# Sphingoid long-chain bases in human Huh7 cells fed anteiso-C17:0 versus heptadecanoate

Huh7 human hepatoma cells were given 100 µM of either straight-chain heptadecanoate (C17:0) or the branched anteiso-C17:0, which carries a methyl group on the third carbon from the chain end, for 48 hours. Sphingolipids were hydrolyzed to their long-chain bases. Serine palmitoyltransferase turns C17 acyl-CoAs into C19 bases.

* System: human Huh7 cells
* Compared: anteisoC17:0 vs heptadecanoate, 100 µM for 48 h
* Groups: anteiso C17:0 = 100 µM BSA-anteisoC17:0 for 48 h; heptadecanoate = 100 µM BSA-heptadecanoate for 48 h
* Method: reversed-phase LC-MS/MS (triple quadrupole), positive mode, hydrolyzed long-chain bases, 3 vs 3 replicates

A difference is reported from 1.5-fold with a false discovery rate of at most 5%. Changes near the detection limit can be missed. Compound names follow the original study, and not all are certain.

Of 7 compounds tested, 1 was higher and 3 lower in “anteiso C17:0” than in “heptadecanoate”.

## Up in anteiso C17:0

| Metabolite | Fold change | Consistent replicates |
| --- | --- | --- |
| SPB 19:1 | 1.9x | 3/3 |

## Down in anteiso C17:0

| Molecule | Fold change | Consistent replicates |
| --- | --- | --- |
| SPB 18:0 | 3.2x | 3/3 |
| SPB 20:2 | 1.9x | 3/3 |
| SPB 20:1 | 1.6x | 3/3 |

The monounsaturated C19 base is higher with the branched acid, while the C18 sphinganine-type base and some C20 bases are lower. Branched and straight-chain bases of the same composition are pooled under one name.